## Idh1 – Isocitrate dehydrogenase [NADP] cytoplasmic, Mus musculus (entries 1 to 204 of 612)

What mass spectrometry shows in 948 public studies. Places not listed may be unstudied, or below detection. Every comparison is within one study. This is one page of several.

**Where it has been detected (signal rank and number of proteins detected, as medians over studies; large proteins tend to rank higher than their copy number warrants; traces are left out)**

- granulosa cells  no. 18 of 3200 (1 study)
- ovary  no. 38 of 6900 (2 studies, 22 to 55)
- kidney tubules  no. 43 of 6100 (2 studies, 41 to 45)
- cortical neurons (Mus musculus with West Nile virus)  no. 40 of 4800 (1 study)
- peritoneal macrophages  no. 49 of 6800 (1 study)
- adipose tissue  no. 49 of 6500 (1 study)
- kidney (Mus musculus with Mouse kidney parvovirus)  no. 33 of 2100 (1 study)
- subcutaneous white adipose tissue  no. 66 of 5900 (2 studies, 37 to 95)
- preosteoclasts  no. 66 of 5600 (1 study)
- kidney  no. 64 of 4800 (28 studies, middle half 44 to 110)
- intestine  no. 73 of 6000 (4 studies, 44 to 120)
- gonadal adipose tissue  no. 78 of 6400 (1 study)
- cultured hippocampal neurons  no. 68 of 4400 (1 study)
- liver  no. 67 of 4300 (99 studies, middle half 48 to 96)
- colon crypt stem cells  no. 42 of 1600 (1 study)
- peritoneal exudate cells  no. 74 of 4700 (1 study)
- neocortex  no. 79 of 5100 (1 study)
- cortical neurons  no. 85 of 4900 (9 studies, middle half 70 to 120)
- epididymal white adipose tissue  no. 83 of 4600 (4 studies, 64 to 93)
- bone marrow-derived dendritic cells (Mus musculus with Murine coronavirus)  no. 63 of 2600 (1 study)
- primary hepatocytes  no. 88 of 4900 (2 studies, 80 to 96)
- subcutaneous adipose tissue  no. 100 of 6200 (2 studies, 59 to 150)
- bone marrow monocytes  no. 86 of 4100 (1 study)
- visceral adipose tissue  no. 120 of 6300 (2 studies, 71 to 160)
- skin fibroblasts  no. 110 of 5400 (1 study)
- hippocampal neurons  no. 130 of 8000 (1 study)
- gonadal white adipocytes  no. 130 of 7600 (1 study)
- alveolar type 2 cells  no. 92 of 3700 (1 study)
- cortical cultures  no. 99 of 4200 (1 study)
- embryo head  no. 130 of 7400 (1 study)
- kidney glomerulus  no. 150 of 8800 (1 study)
- spinal cord stem cell cultures  no. 110 of 4900 (1 study)
- kidney cortex  no. 66 of 1700 (2 studies, 64 to 69)
- liver sinusoidal endothelial cells  no. 130 of 6500 (1 study)
- large intestine  no. 140 of 7300 (1 study)
- iKras PDAC cells  no. 120 of 5100 (1 study)
- cecum  no. 110 of 4200 (1 study)
- intestinal organoids  no. 120 of 4600 (3 studies, 120 to 220)
- hepatocytes  no. 110 of 3600 (6 studies, 31 to 350)
- embryonic cerebral cortex  no. 140 of 6200 (2 studies, 100 to 190)
- alveolar macrophages  no. 120 of 4000 (1 study)
- pancreatic epithelial cells  no. 140 of 5400 (1 study)
- colon absorptive progenitor cells  no. 80 of 1600 (1 study)
- spinal cord macrophages  no. 180 of 8400 (1 study)
- seminal vesicle  no. 48 of 560 (1 study)
- N9 microglia  no. 160 of 6300 (1 study)
- primary neurons  no. 150 of 5000 (2 studies, 100 to 200)
- small intestine  no. 150 of 5200 (3 studies, 130 to 190)
- peripheral nerve  no. 120 of 2900 (1 study)
- cortical cultures (Mus musculus with Human alphaherpesvirus 1)  no. 140 of 4100 (1 study)
- AML cells  no. 180 of 5600 (1 study)
- peritoneal mast cells  no. 160 of 4700 (1 study)
- nucleus pulposus  no. 160 of 4300 (1 study)
- spinal cord neural stem cells  no. 180 of 5400 (1 study)
- bone marrow-derived macrophages  no. 150 of 3600 (13 studies, middle half 140 to 220)
- Paneth cells (Mus musculus with Salmonella enterica)  no. 180 of 4600 (1 study)
- testis  no. 180 of 4800 (10 studies, middle half 120 to 200)
- LLC cells  no. 190 of 5500 (1 study)
- colon  no. 160 of 3400 (11 studies, middle half 120 to 250)
- pulmonary artery smooth muscle cells  no. 130 of 2200 (1 study)
- pancreatic cancer cells  no. 230 of 7100 (1 study)
- colon (Mus musculus with Citrobacter rodentium)  no. 190 of 4700 (1 study)
- liver endothelial cells  no. 170 of 4100 (1 study)
- sciatic nerve  no. 180 of 4500 (5 studies, 130 to 370)
- splenic red pulp macrophages  no. 220 of 6400 (1 study)
- Paneth cells  no. 190 of 4600 (1 study)
- Hoxb8-derived neutrophils  no. 180 of 3900 (1 study)
- lymph node fibroblastic reticular cells  no. 150 of 2800 (1 study)
- inhibitory forebrain neurons  no. 180 of 3800 (1 study)
- glomerulus  no. 190 of 4200 (5 studies, 38 to 440)
- Hoxb8-derived macrophages  no. 210 of 5100 (2 studies, 140 to 280)
- monocytic MDSCs  no. 130 of 1900 (1 study)
- B16 cells  no. 220 of 5600 (1 study)
- neural stem cells  no. 180 of 3600 (4 studies, 81 to 460)
- RAW264.7 cells  no. 190 of 3800 (6 studies, 110 to 380)
- lung neutrophils  no. 200 of 4000 (2 studies, 190 to 200)
- brown adipose tissue  no. 170 of 3000 (10 studies, middle half 140 to 180)
- macrophages  no. 230 of 5500 (2 studies, 210 to 260)
- ML-1 cells  no. 270 of 7000 (1 study)
- cortico-hippocampal neurons  no. 200 of 3800 (1 study)
- colonic mucus  no. 130 of 1500 (1 study)
- back skin  no. 200 of 3600 (1 study)
- proximal colon  no. 260 of 5900 (1 study)
- cultured microglia  no. 280 of 7000 (1 study)
- hippocampal slice culture  no. 140 of 1800 (1 study)
- gonadal white adipose tissue  no. 110 of 1000 (1 study)
- diaphragm  no. 270 of 6100 (1 study)
- lens fiber cells  no. 160 of 2300 (1 study)
- C2C12 cells  no. 270 of 6100 (2 studies, 190 to 340)
- lung fibroblasts  no. 290 of 7100 (1 study)
- bone marrow inflammatory monocytes  no. 290 of 6700 (1 study)
- stomach  no. 310 of 7700 (3 studies, 91 to 550)
- distal colon  no. 280 of 6000 (1 study)
- skin  no. 190 of 2600 (4 studies, 62 to 460)
- mixed forebrain culture  no. 210 of 3300 (1 study)
- saliva  no. 190 of 2700 (1 study)
- reprogrammed hepatocytes  no. 230 of 3800 (1 study)
- retinal progenitor cells  no. 250 of 4700 (1 study)
- colon secretory progenitor cells  no. 120 of 1100 (1 study)
- colon tuft cells  no. 110 of 830 (1 study)
- immortalized bone marrow-derived macrophages  no. 250 of 4400 (5 studies, 180 to 3300)
- kidney abscess (Mus musculus with Staphylococcus aureus)  no. 170 of 2100 (1 study)
- lung  no. 270 of 5000 (22 studies, middle half 180 to 360)
- neural retina  no. 300 of 6200 (2 studies, 230 to 380)
- astrocytes  no. 320 of 6800 (2 studies, 230 to 420)
- blood myeloid cells  no. 300 of 6000 (1 study)
- bone marrow neutrophils  no. 240 of 3700 (4 studies, 130 to 540)
- somites  no. 340 of 7500 (1 study)
- spermatogonia  no. 310 of 5900 (2 studies, 280 to 340)
- jejunum  no. 270 of 4500 (4 studies, 69 to 800)
- pericytes  no. 280 of 5000 (1 study)
- spleen  no. 310 of 6100 (13 studies, middle half 240 to 610)
- glomeruli  no. 400 of 9700 (1 study)
- cortical GFP-negative cells  no. 260 of 3900 (2 studies, 240 to 280)
- bronchoalveolar lavage fluid  no. 110 of 690 (4 studies, 46 to 220)
- cortical astrocytes  no. 260 of 3900 (2 studies, 200 to 320)
- flexor digitorum brevis muscle  no. 170 of 1700 (1 study)
- posterior presomitic mesoderm  no. 360 of 7400 (1 study)
- Hoxb8 progenitor cells  no. 290 of 4800 (1 study)
- pancreatic ductal adenocarcinoma xenograft (Homo sapiens with Mus musculus)  no. 220 of 2800 (1 study)
- blood basophils  no. 260 of 3700 (1 study)
- sublingual gland  no. 270 of 3900 (1 study)
- colon enterocytes  no. 170 of 1500 (1 study)
- pancreatic cancer organoids  no. 310 of 5100 (1 study)
- forearm bone  no. 350 of 6400 (1 study)
- RIL-175 cells  no. 190 of 1900 (1 study)
- renal proximal tubule cells  no. 200 of 2000 (1 study)
- mini-oocytes  no. 350 of 6000 (1 study)
- pelvis  no. 350 of 6100 (1 study)
- colon epithelial cells  no. 310 of 4700 (5 studies, 150 to 1300)
- anterior presomitic mesoderm  no. 400 of 7500 (1 study)
- cortical thymic epithelial cells  no. 250 of 2900 (1 study)
- bone marrow-derived macrophages (Mus musculus with Mycobacterium avium)  no. 220 of 2100 (1 study)
- cortical projection neurons  no. 180 of 1400 (1 study)
- retina  no. 260 of 3000 (16 studies, middle half 180 to 360)
- dorsal root ganglion  no. 430 of 7900 (3 studies, 340 to 500)
- hepatoma cells  no. 450 of 8600 (1 study)
- synovial fluid  no. 220 of 2000 (1 study)
- hepatocellular carcinoma tumor  no. 160 of 1100 (1 study)
- 3T3-L1 adipocytes  no. 270 of 3000 (1 study)
- gastruloids  no. 360 of 5000 (1 study)
- sperm  no. 330 of 4200 (3 studies, 250 to 410)
- CGR8 cells  no. 400 of 6000 (1 study)
- mesangial cells  no. 300 of 3500 (1 study)
- BV-2 cells  no. 400 of 6000 (5 studies, 220 to 740)
- IMG microglial cells  no. 460 of 7700 (2 studies, 330 to 590)
- intestinal epithelial cells  no. 450 of 7300 (1 study)
- forepaw  no. 310 of 3500 (1 study)
- small intestine epithelium  no. 340 of 4200 (2 studies, 310 to 380)
- neuroblastoma tumor  no. 480 of 8200 (2 studies, 270 to 690)
- forebrain  no. 360 of 4700 (2 studies, 270 to 450)
- thoracic aorta  no. 360 of 4400 (2 studies, 220 to 500)
- prefrontal cortex  no. 400 of 5600 (4 studies, 300 to 680)
- neural progenitor cells  no. 260 of 2400 (3 studies, 96 to 300)
- aortic arch  no. 220 of 1700 (3 studies, 170 to 960)
- ventral tegmental area  no. 320 of 3200 (1 study)
- cardiac endothelial cells  no. 260 of 2100 (1 study)
- germinal vesicle oocytes  no. 350 of 3800 (2 studies, 220 to 470)
- ear dermis  no. 250 of 2000 (1 study)
- submandibular gland  no. 350 of 3900 (1 study)
- Y1 cells  no. 340 of 3400 (1 study)
- spermatocytes  no. 480 of 7000 (1 study)
- tenocytes  no. 460 of 6200 (1 study)
- calvaria  no. 400 of 4600 (1 study)
- calvarial osteoblasts  no. 420 of 4800 (1 study)
- back skin dermis  no. 260 of 1900 (1 study)
- heart infarct border zone  no. 320 of 2900 (1 study)
- lineage-negative bone marrow cells  no. 380 of 4000 (1 study)
- left ventricle  no. 410 of 4600 (7 studies, 84 to 820)
- bone marrow-derived dendritic cells  no. 330 of 2900 (2 studies, 53 to 600)
- pluripotent stem cells  no. 520 of 7000 (1 study)
- right ventricle  no. 430 of 4800 (4 studies, 75 to 500)
- RAW264.7 cells (Mus musculus with Streptococcus suis)  no. 330 of 2800 (1 study)
- AML12 cells  no. 390 of 3900 (2 studies, 300 to 470)
- femur  no. 380 of 3700 (2 studies, 360 to 410)
- microglia  no. 470 of 5600 (10 studies, middle half 300 to 590)
- urinary catheter (Mus musculus with Enterococcus faecalis)  no. 73 of 140 (1 study)
- lung tumor  no. 440 of 5000 (2 studies, 340 to 550)
- late 2-cell embryo  no. 460 of 5200 (2 studies, 430 to 490)
- tail tendon  no. 310 of 2300 (1 study)
- ileum  no. 260 of 1600 (3 studies, 180 to 350)
- abscess interface (Mus musculus with Staphylococcus aureus)  no. 300 of 2200 (1 study)
- pancreatic islets  no. 490 of 5700 (6 studies, 190 to 760)
- blood progenitor cells  no. 590 of 8300 (1 study)
- cochlea  no. 230 of 1300 (1 study)
- right atrium  no. 510 of 5500 (2 studies, 470 to 550)
- C2C12 myotubes  no. 420 of 3700 (4 studies, 220 to 1200)
- brainstem  no. 490 of 5000 (2 studies, 240 to 730)
- MII oocytes  no. 500 of 5200 (3 studies, 340 to 590)
- head  no. 530 of 5800 (1 study)
- corpus callosum  no. 500 of 5100 (2 studies, 480 to 510)
- LM3 cells  no. 530 of 5800 (1 study)
- late 1-cell embryo  no. 510 of 5200 (2 studies, 460 to 560)
- skeletal muscle  no. 400 of 3200 (15 studies, middle half 300 to 820)
- hippocampal graft (Homo sapiens with Mus musculus)  no. 620 of 7600 (1 study)
- left atrium  no. 510 of 5300 (2 studies, 480 to 550)
- spinal cord  no. 400 of 3300 (6 studies, 230 to 1100)
- cancer-associated fibroblasts  no. 530 of 5500 (1 study)
- aorta  no. 370 of 2800 (6 studies, 270 to 740)
- blood plasma (Mus musculus with Candida albicans)  no. 150 of 450 (1 study)
- dorsal root ganglion macrophages  no. 310 of 1900 (1 study)
- ileum (Mus musculus with Schistosoma mansoni)  no. 240 of 1100 (1 study)
- oocytes and preimplantation embryos  no. 370 of 2600 (1 study)
- intestinal dendritic cells  no. 180 of 580 (1 study)